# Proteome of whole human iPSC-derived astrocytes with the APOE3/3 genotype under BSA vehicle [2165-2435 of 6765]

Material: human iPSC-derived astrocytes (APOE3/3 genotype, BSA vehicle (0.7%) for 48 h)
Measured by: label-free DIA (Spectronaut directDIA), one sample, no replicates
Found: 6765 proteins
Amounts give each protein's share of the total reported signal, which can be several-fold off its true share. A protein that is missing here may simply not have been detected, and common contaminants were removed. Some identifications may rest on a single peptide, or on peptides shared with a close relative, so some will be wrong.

PCBD1 (Pterin-4-alpha-carbinolamine dehydratase) [P61457]: 62 ppm; YME1L1 (ATP-dependent zinc metalloprotease YME1L1) [Q96TA2]: 62 ppm; DPY19L1 (Protein C-mannosyl-transferase DPY19L1) [Q2PZI1]: 62 ppm; NDUFB4 (NADH dehydrogenase [ubiquinone] 1 beta subcomplex subunit 4) [O95168]: 61 ppm; THOC3 (THO complex subunit 3) [Q96J01]: 61 ppm; UNC45A (Protein unc-45 homolog A) [Q9H3U1]: 61 ppm; PRPF4 (U4/U6 small nuclear ribonucleoprotein Prp4) [O43172]: 61 ppm; BOP1 (Ribosome biogenesis protein BOP1) [Q14137]: 61 ppm; EIF4B (Eukaryotic translation initiation factor 4B) [P23588]: 61 ppm; SARAF (Store-operated calcium entry-associated regulatory factor) [Q96BY9]: 61 ppm; PURA (Transcriptional activator protein Pur-alpha) [Q00577]: 61 ppm; STRBP (Spermatid perinuclear RNA-binding protein) [Q96SI9]: 61 ppm; SDR39U1 (Epimerase family protein SDR39U1) [Q9NRG7]: 61 ppm; MRPL34 (Large ribosomal subunit protein bL34m) [Q9BQ48]: 61 ppm; TMEM214 (Transmembrane protein 214) [Q6NUQ4]: 61 ppm; PTK2B (Protein-tyrosine kinase 2-beta) [Q14289]: 61 ppm; DBT (Lipoamide acyltransferase component of branched-chain alpha-keto acid dehydrogenase complex, mitochondrial) [P11182]: 61 ppm; ADNP (Activity-dependent neuroprotector homeobox protein) [Q9H2P0]: 61 ppm; HUWE1 (E3 ubiquitin-protein ligase HUWE1) [Q7Z6Z7]: 61 ppm; RAC2 (Ras-related C3 botulinum toxin substrate 2) [P15153]: 61 ppm; LARP7 (La-related protein 7) [Q4G0J3]: 61 ppm; RBMXL1 (RNA binding motif protein, X-linked-like-1) [Q96E39]: 61 ppm.
F11R (Junctional adhesion molecule A) [Q9Y624]: 61 ppm; GSS (Glutathione synthetase) [P48637]: 61 ppm; EIF5B (Eukaryotic translation initiation factor 5B) [O60841]: 61 ppm; YLPM1 (YLP motif-containing protein 1) [P49750]: 61 ppm; GNPDA1 (Glucosamine-6-phosphate deaminase 1) [P46926]: 61 ppm; MSI2 (RNA-binding protein Musashi homolog 2) [Q96DH6]: 61 ppm; PRORP (Mitochondrial ribonuclease P catalytic subunit) [O15091]: 60 ppm; RBM8A (RNA-binding protein 8A) [Q9Y5S9]: 60 ppm; EPRS1 (Bifunctional glutamate/proline--tRNA ligase) [P07814]: 60 ppm; ABCF3 (ATP-binding cassette sub-family F member 3) [Q9NUQ8]: 60 ppm; DDX24 (ATP-dependent RNA helicase DDX24) [Q9GZR7]: 60 ppm; VIRMA (Protein virilizer homolog) [Q69YN4]: 60 ppm; GPAT4 (Glycerol-3-phosphate acyltransferase 4) [Q86UL3]: 60 ppm; MRPS26 (Small ribosomal subunit protein mS26) [Q9BYN8]: 60 ppm; B4GAT1 (Beta-1,4-glucuronyltransferase 1) [O43505]: 60 ppm; TMED7 (Transmembrane emp24 domain-containing protein 7) [Q9Y3B3]: 60 ppm; PHYHD1 (Phytanoyl-CoA dioxygenase domain-containing protein 1) [Q5SRE7]: 60 ppm; GOT1 (Aspartate aminotransferase, cytoplasmic) [P17174]: 60 ppm; LYRM7 (Complex III assembly factor LYRM7) [Q5U5X0]: 60 ppm; FOXRED1 (FAD-dependent oxidoreductase domain-containing protein 1) [Q96CU9]: 60 ppm; STING1 (Stimulator of interferon genes protein) [Q86WV6]: 60 ppm; PRPS1 (Ribose-phosphate pyrophosphokinase 1) [P60891]: 60 ppm.
LETMD1 (LETM1 domain-containing protein 1) [Q6P1Q0]: 60 ppm; RAD50 (DNA repair protein RAD50) [Q92878]: 60 ppm; FZD1 (Frizzled-1) [Q9UP38]: 60 ppm; NPFFR2 (Neuropeptide FF receptor 2) [Q9Y5X5]: 60 ppm; VAV1 (Proto-oncogene vav) [P15498]: 60 ppm; UBTF (Nucleolar transcription factor 1) [P17480]: 60 ppm; BORCS6 (BLOC-1-related complex subunit 6) [Q96GS4]: 60 ppm; NKX2-1 (Homeobox protein Nkx-2.1) [P43699]: 60 ppm; MCM3AP (Germinal-center associated nuclear protein) [O60318]: 60 ppm; ALG11 (GDP-Man:Man(3)GlcNAc(2)-PP-Dol alpha-1,2-mannosyltransferase) [Q2TAA5]: 60 ppm; ANKFY1 (Rabankyrin-5) [Q9P2R3]: 60 ppm; DPYSL5 (Dihydropyrimidinase-related protein 5) [Q9BPU6]: 60 ppm; REEP3 (Receptor expression-enhancing protein 3) [Q6NUK4]: 60 ppm; MIX23 (Protein MIX23) [Q4VC31]: 60 ppm; PSMD13 (26S proteasome non-ATPase regulatory subunit 13) [Q9UNM6]: 60 ppm; SLCO1C1 (Solute carrier organic anion transporter family member 1C1) [Q9NYB5]: 60 ppm; PPFIBP1 (Liprin-beta-1) [Q86W92]: 60 ppm; SHTN1 (Shootin-1) [A0MZ66]: 60 ppm; HRAS (GTPase HRas) [P01112]: 60 ppm; HDHD5 (Haloacid dehalogenase-like hydrolase domain-containing 5) [Q9BXW7]: 59 ppm; MRPL37 (Large ribosomal subunit protein mL37) [Q9BZE1]: 59 ppm; ATP6V1G1 (V-type proton ATPase subunit G 1) [O75348]: 59 ppm.
RHBDF1 (Inactive rhomboid protein 1) [Q96CC6]: 59 ppm; GTF3C1 (General transcription factor 3C polypeptide 1) [Q12789]: 59 ppm; WDR41 (WD repeat-containing protein 41) [Q9HAD4]: 59 ppm; CELSR2 (Cadherin EGF LAG seven-pass G-type receptor 2) [Q9HCU4]: 59 ppm; ATP9A (Probable phospholipid-transporting ATPase IIA) [O75110]: 59 ppm; GLE1 (mRNA export factor GLE1) [Q53GS7]: 59 ppm; ZDHHC13 (Palmitoyltransferase ZDHHC13) [Q8IUH4]: 59 ppm; PAXX (Protein PAXX) [Q9BUH6]: 59 ppm; ECPAS (Proteasome adapter and scaffold protein ECM29) [Q5VYK3]: 59 ppm; LMF2 (Lipase maturation factor 2) [Q9BU23]: 59 ppm; VARS2 (Valine--tRNA ligase, mitochondrial) [Q5ST30]: 59 ppm; TAGLN (Transgelin) [Q01995]: 59 ppm; SEC11C (Signal peptidase complex catalytic subunit SEC11C) [Q9BY50]: 59 ppm; GBF1 (Golgi-specific brefeldin A-resistance guanine nucleotide exchange factor 1) [Q92538]: 59 ppm; PRAG1 (Inactive tyrosine-protein kinase PRAG1) [Q86YV5]: 59 ppm; SH3GL1 (Endophilin-A2) [Q99961]: 59 ppm; ADAM15 (Disintegrin and metalloproteinase domain-containing protein 15) [Q13444]: 59 ppm; GCN1 (Stalled ribosome sensor GCN1) [Q92616]: 59 ppm; CSNK1A1 (Casein kinase I isoform alpha) [P48729]: 59 ppm; MYLK (Myosin light chain kinase, smooth muscle) [Q15746]: 59 ppm; DNASE1L1 (Deoxyribonuclease-1-like 1) [P49184]: 59 ppm; RIC1 (Guanine nucleotide exchange factor subunit RIC1) [Q4ADV7]: 59 ppm.
EPM2AIP1 (EPM2A-interacting protein 1) [Q7L775]: 59 ppm; ARPC5L (Actin-related protein 2/3 complex subunit 5-like protein) [Q9BPX5]: 59 ppm; POLR1B (DNA-directed RNA polymerase I subunit RPA2) [Q9H9Y6]: 59 ppm; SLC8A1 (Sodium/calcium exchanger 1) [P32418]: 59 ppm; UTP15 (U3 small nucleolar RNA-associated protein 15 homolog) [Q8TED0]: 59 ppm; ADD1 (Alpha-adducin) [P35611]: 59 ppm; ALG1 (Chitobiosyldiphosphodolichol beta-mannosyltransferase) [Q9BT22]: 59 ppm; DNASE2 (Deoxyribonuclease-2-alpha) [O00115]: 59 ppm; EYS (Protein eyes shut homolog) [Q5T1H1]: 59 ppm; MECR (Enoyl-[acyl-carrier-protein] reductase, mitochondrial) [Q9BV79]: 59 ppm; PEX13 (Peroxisomal membrane protein PEX13) [Q92968]: 59 ppm; BCAM (Basal cell adhesion molecule) [P50895]: 58 ppm; ALG5 (Dolichyl-phosphate beta-glucosyltransferase) [Q9Y673]: 58 ppm; CLTA (Clathrin light chain A) [P09496]: 58 ppm; DNAJC11 (DnaJ homolog subfamily C member 11) [Q9NVH1]: 58 ppm; DMAC2L (ATP synthase subunit s, mitochondrial) [Q99766]: 58 ppm; EXOSC4 (Exosome complex component RRP41) [Q9NPD3]: 58 ppm; ATP6V1D (V-type proton ATPase subunit D) [Q9Y5K8]: 58 ppm; STAG1 (Cohesin subunit SA-1) [Q8WVM7]: 58 ppm; SMARCA4 (SWI/SNF-related matrix-associated actin-dependent regulator of chromatin subfamily A member 4) [P51532]: 58 ppm; AGTRAP (Type-1 angiotensin II receptor-associated protein) [Q6RW13]: 58 ppm; RRAGC (Ras-related GTP-binding protein C) [Q9HB90]: 58 ppm.
ODR4 (Protein odr-4 homolog) [Q5SWX8]: 58 ppm; BPNT1 (3'(2'),5'-bisphosphate nucleotidase 1) [O95861]: 58 ppm; IDE (Insulin-degrading enzyme) [P14735]: 58 ppm; THAP1 (THAP domain-containing protein 1) [Q9NVV9]: 58 ppm; ISYNA1 (Inositol-3-phosphate synthase 1) [Q9NPH2]: 58 ppm; PLPP1 (Phospholipid phosphatase 1) [O14494]: 58 ppm; PDLIM1 (PDZ and LIM domain protein 1) [O00151]: 58 ppm; NOLC1 (Nucleolar and coiled-body phosphoprotein 1) [Q14978]: 58 ppm; LACTB (Serine beta-lactamase-like protein LACTB, mitochondrial) [P83111]: 58 ppm; PVR (Poliovirus receptor) [P15151]: 58 ppm; ARMT1 (Damage-control phosphatase ARMT1) [Q9H993]: 58 ppm; MCMBP (Mini-chromosome maintenance complex-binding protein) [Q9BTE3]: 58 ppm; MT-ATP6 (ATP synthase F(0) complex subunit a) [P00846]: 58 ppm; SARM1 (NAD(+) hydrolase SARM1) [Q6SZW1]: 58 ppm; LBR (Delta(14)-sterol reductase LBR) [Q14739]: 58 ppm; ALDH4A1 (Delta-1-pyrroline-5-carboxylate dehydrogenase, mitochondrial) [P30038]: 58 ppm; MRPL43 (Large ribosomal subunit protein mL43) [Q8N983]: 58 ppm; TOR4A (Torsin-4A) [Q9NXH8]: 58 ppm; VASN (Vasorin) [Q6EMK4]: 58 ppm; MARCKS (Myristoylated alanine-rich C-kinase substrate) [P29966]: 58 ppm; DOCK10 (Dedicator of cytokinesis protein 10) [Q96BY6]: 58 ppm; AUP1 (Lipid droplet-regulating VLDL assembly factor AUP1) [Q9Y679]: 58 ppm.
GOSR2 (Golgi SNAP receptor complex member 2) [O14653]: 58 ppm; CNPY4 (Protein canopy homolog 4) [Q8N129]: 58 ppm; GNG5 (Guanine nucleotide-binding protein G(I)/G(S)/G(O) subunit gamma-5) [P63218]: 58 ppm; BCL2L1 (Bcl-2-like protein 1) [Q07817]: 58 ppm; TRMT61B (tRNA (adenine(58)-N(1))-methyltransferase, mitochondrial) [Q9BVS5]: 58 ppm; KLC1 (Kinesin light chain 1) [Q07866]: 58 ppm; ALG3 (Dol-P-Man:Man(5)GlcNAc(2)-PP-Dol alpha-1,3-mannosyltransferase) [Q92685]: 57 ppm; CACYBP (Calcyclin-binding protein) [Q9HB71]: 57 ppm; XPO1 (Exportin-1) [O14980]: 57 ppm; NME3 (Nucleoside diphosphate kinase 3) [Q13232]: 57 ppm; DDX27 (Probable ATP-dependent RNA helicase DDX27) [Q96GQ7]: 57 ppm; NSUN3 (tRNA (cytosine(34)-C(5))-methyltransferase, mitochondrial) [Q9H649]: 57 ppm; TIMM23 (Mitochondrial import inner membrane translocase subunit Tim23) [O14925]: 57 ppm; MBD3 (Methyl-CpG-binding domain protein 3) [O95983]: 57 ppm; GOSR1 (Golgi SNAP receptor complex member 1) [O95249]: 57 ppm; PSIP1 (PC4 and SFRS1-interacting protein) [O75475]: 57 ppm; FAM98A (Protein FAM98A) [Q8NCA5]: 57 ppm; FZD2 (Frizzled-2) [Q14332]: 57 ppm; SNW1 (SNW domain-containing protein 1) [Q13573]: 57 ppm; PIPSL (Putative PIP5K1A and PSMD4-like protein) [A2A3N6]: 57 ppm; TOR1B (Torsin-1B) [O14657]: 57 ppm; IER3IP1 (Immediate early response 3-interacting protein 1) [Q9Y5U9]: 57 ppm.
TBC1D17 (TBC1 domain family member 17) [Q9HA65]: 57 ppm; MRTO4 (mRNA turnover protein 4 homolog) [Q9UKD2]: 57 ppm; ATOX1 (Copper transport protein ATOX1) [O00244]: 57 ppm; ABCC1 (Multidrug resistance-associated protein 1) [P33527]: 57 ppm; AIMP1 (Aminoacyl tRNA synthase complex-interacting multifunctional protein 1) [Q12904]: 57 ppm; RCL1 (RNA 3'-terminal phosphate cyclase-like protein) [Q9Y2P8]: 57 ppm; LRRN4CL (LRRN4 C-terminal-like protein) [Q8ND94]: 57 ppm; DCTN4 (Dynactin subunit 4) [Q9UJW0]: 57 ppm; NIP7 (60S ribosome subunit biogenesis protein NIP7 homolog) [Q9Y221]: 57 ppm; GRSF1 (G-rich sequence factor 1) [Q12849]: 57 ppm; AHR (Aryl hydrocarbon receptor) [P35869]: 57 ppm; EPHA2 (Ephrin type-A receptor 2) [P29317]: 57 ppm; SH3GLB1 (Endophilin-B1) [Q9Y371]: 57 ppm; GATAD2B (Transcriptional repressor p66-beta) [Q8WXI9]: 57 ppm; VAT1L (Synaptic vesicle membrane protein VAT-1 homolog-like) [Q9HCJ6]: 57 ppm; TNFRSF10B (Tumor necrosis factor receptor superfamily member 10B) [O14763]: 57 ppm; PSMB4 (Proteasome subunit beta type-4) [P28070]: 57 ppm; CPT2 (Carnitine O-palmitoyltransferase 2, mitochondrial) [P23786]: 57 ppm; EFHD2 (EF-hand domain-containing protein D2) [Q96C19]: 57 ppm; CCAR1 (Cell division cycle and apoptosis regulator protein 1) [Q8IX12]: 57 ppm; LOX (Protein-lysine 6-oxidase) [P28300]: 57 ppm; NMT2 (Glycylpeptide N-tetradecanoyltransferase 2) [O60551]: 57 ppm.
AP3B1 (AP-3 complex subunit beta-1) [O00203]: 57 ppm; RBBP9 (Serine hydrolase RBBP9) [O75884]: 57 ppm; VPS18 (Vacuolar protein sorting-associated protein 18 homolog) [Q9P253]: 57 ppm; STX6 (Syntaxin-6) [O43752]: 57 ppm; INTS11 (Integrator complex subunit 11) [Q5TA45]: 56 ppm; LSM3 (U6 snRNA-associated Sm-like protein LSm3) [P62310]: 56 ppm; KIRREL1 (Kin of IRRE-like protein 1) [Q96J84]: 56 ppm; DDX6 (Probable ATP-dependent RNA helicase DDX6) [P26196]: 56 ppm; AGO1 (Protein argonaute-1) [Q9UL18]: 56 ppm; FRMD8 (FERM domain-containing protein 8) [Q9BZ67]: 56 ppm; TNKS1BP1 (182 kDa tankyrase-1-binding protein) [Q9C0C2]: 56 ppm; GHITM (Growth hormone-inducible transmembrane protein) [Q9H3K2]: 56 ppm; MMAB (Corrinoid adenosyltransferase MMAB) [Q96EY8]: 56 ppm; EI24 (Etoposide-induced protein 2.4 homolog) [O14681]: 56 ppm; INTS3 (Integrator complex subunit 3) [Q68E01]: 56 ppm; AP1G1 (AP-1 complex subunit gamma-1) [O43747]: 56 ppm; EMC7 (Endoplasmic reticulum membrane protein complex subunit 7) [Q9NPA0]: 56 ppm; HECTD4 (Probable E3 ubiquitin-protein ligase HECTD4) [Q9Y4D8]: 56 ppm; MYO9B (Unconventional myosin-IXb) [Q13459]: 56 ppm; GABARAPL1 (Gamma-aminobutyric acid receptor-associated protein-like 1) [Q9H0R8]: 56 ppm; MPV17 (Mitochondrial inner membrane protein Mpv17) [P39210]: 56 ppm; LRRFIP1 (Leucine-rich repeat flightless-interacting protein 1) [Q32MZ4]: 56 ppm.
GLMP (Glycosylated lysosomal membrane protein) [Q8WWB7]: 56 ppm; WASL (Actin nucleation-promoting factor WASL) [O00401]: 56 ppm; SEC23IP (SEC23-interacting protein) [Q9Y6Y8]: 56 ppm; NCAM2 (Neural cell adhesion molecule 2) [O15394]: 56 ppm; SUSD2 (Sushi domain-containing protein 2) [Q9UGT4]: 56 ppm; RASA1 (Ras GTPase-activating protein 1) [P20936]: 56 ppm; TUBB3 (Tubulin beta-3 chain) [Q13509]: 56 ppm; FOCAD (Focadhesin) [Q5VW36]: 56 ppm; DNPH1 (5-hydroxymethyl-dUMP N-hydrolase) [O43598]: 56 ppm; IFT140 (Intraflagellar transport protein 140 homolog) [Q96RY7]: 56 ppm; PTPA (Serine/threonine-protein phosphatase 2A activator) [Q15257]: 56 ppm; DPAGT1 (UDP-N-acetylglucosamine--dolichyl-phosphate N-acetylglucosaminephosphotransferase) [Q9H3H5]: 56 ppm; POLR2A (DNA-directed RNA polymerase II subunit RPB1) [P24928]: 56 ppm; CHERP (Calcium homeostasis endoplasmic reticulum protein) [Q8IWX8]: 56 ppm; NOP10 (H/ACA ribonucleoprotein complex subunit 3) [Q9NPE3]: 56 ppm; PTPRA (Receptor-type tyrosine-protein phosphatase alpha) [P18433]: 56 ppm; ATP5PF (ATP synthase peripheral stalk subunit F6, mitochondrial) [P18859]: 56 ppm; MFF (Mitochondrial fission factor) [Q9GZY8]: 56 ppm; DAB2 (Disabled homolog 2) [P98082]: 55 ppm; SH3PXD2B (SH3 and PX domain-containing protein 2B) [A1X283]: 55 ppm; CLPTM1 (Putative lipid scramblase CLPTM1) [O96005]: 55 ppm; TMEM245 (Transmembrane protein 245) [Q9H330]: 55 ppm.
CTDP1 (RNA polymerase II subunit A C-terminal domain phosphatase) [Q9Y5B0]: 55 ppm; ETFRF1 (Electron transfer flavoprotein regulatory factor 1) [Q6IPR1]: 55 ppm; NTPCR (Cancer-related nucleoside-triphosphatase) [Q9BSD7]: 55 ppm; PRRC2C (Protein PRRC2C) [Q9Y520]: 55 ppm; TXNRD1 (Thioredoxin reductase 1, cytoplasmic) [Q16881]: 55 ppm; ABLIM1 (Actin-binding LIM protein 1) [O14639]: 55 ppm; TAGLN3 (Transgelin-3) [Q9UI15]: 55 ppm; CA12 (Carbonic anhydrase 12) [O43570]: 55 ppm; GLRX5 (Glutaredoxin-related protein 5, mitochondrial) [Q86SX6]: 55 ppm; PAFAH1B3 (Platelet-activating factor acetylhydrolase IB subunit alpha1) [Q15102]: 55 ppm; SLC37A3 (Sugar phosphate exchanger 3) [Q8NCC5]: 55 ppm; PDE12 (2',5'-phosphodiesterase 12) [Q6L8Q7]: 55 ppm; CSE1L (Exportin-2) [P55060]: 55 ppm; THOC5 (THO complex subunit 5) [Q13769]: 55 ppm; TARS1 (Threonine--tRNA ligase 1, cytoplasmic) [P26639]: 55 ppm; PKN2 (Serine/threonine-protein kinase N2) [Q16513]: 55 ppm; NUDT16L1 (Tudor-interacting repair regulator protein) [Q9BRJ7]: 55 ppm; PDS5A (Sister chromatid cohesion protein PDS5 homolog A) [Q29RF7]: 55 ppm; BCLAF1 (Bcl-2-associated transcription factor 1) [Q9NYF8]: 55 ppm; TMEM11 (Transmembrane protein 11, mitochondrial) [P17152]: 55 ppm; VPS11 (Vacuolar protein sorting-associated protein 11 homolog) [Q9H270]: 55 ppm; STX18 (Syntaxin-18) [Q9P2W9]: 55 ppm.
CERS6 (Ceramide synthase 6) [Q6ZMG9]: 55 ppm; COL4A1 (Collagen alpha-1(IV) chain) [P02462]: 55 ppm; TMEM123 (Porimin) [Q8N131]: 55 ppm; KANK2 (KN motif and ankyrin repeat domain-containing protein 2) [Q63ZY3]: 55 ppm; HMGB1 (High mobility group protein B1) [P09429]: 55 ppm; SEC61A2 (Protein transport protein Sec61 subunit alpha isoform 2) [Q9H9S3]: 55 ppm; UPF1 (Regulator of nonsense transcripts 1) [Q92900]: 55 ppm; GTF3C4 (General transcription factor 3C polypeptide 4) [Q9UKN8]: 55 ppm; MYO5A (Unconventional myosin-Va) [Q9Y4I1]: 55 ppm; NUDCD3 (NudC domain-containing protein 3) [Q8IVD9]: 55 ppm; UTP3 (Something about silencing protein 10) [Q9NQZ2]: 55 ppm; LAMA2 (Laminin subunit alpha-2) [P24043]: 55 ppm; CHD1 (Chromodomain-helicase-DNA-binding protein 1) [O14646]: 54 ppm; ELP1 (Elongator complex protein 1) [O95163]: 54 ppm; MMAA (Methylmalonic aciduria type A protein, mitochondrial) [Q8IVH4]: 54 ppm; LOXL2 (Lysyl oxidase homolog 2) [Q9Y4K0]: 54 ppm; EMC4 (ER membrane protein complex subunit 4) [Q5J8M3]: 54 ppm; STRN (Striatin) [O43815]: 54 ppm; FBN3 (Fibrillin-3) [Q75N90]: 54 ppm; MAPK3 (Mitogen-activated protein kinase 3) [P27361]: 54 ppm; SIGMAR1 (Sigma non-opioid intracellular receptor 1) [Q99720]: 54 ppm; DNAJC8 (DnaJ homolog subfamily C member 8) [O75937]: 54 ppm.
UFM1 (Ubiquitin-fold modifier 1) [P61960]: 54 ppm; ADPRS (ADP-ribosylhydrolase ARH3) [Q9NX46]: 54 ppm; RAD21 (Double-strand-break repair protein rad21 homolog) [O60216]: 54 ppm; NBEAL1 (Neurobeachin-like protein 1) [Q6ZS30]: 54 ppm; CDC42EP1 (Cdc42 effector protein 1) [Q00587]: 54 ppm; STXBP1 (Syntaxin-binding protein 1) [P61764]: 54 ppm; DDX49 (Probable ATP-dependent RNA helicase DDX49) [Q9Y6V7]: 54 ppm.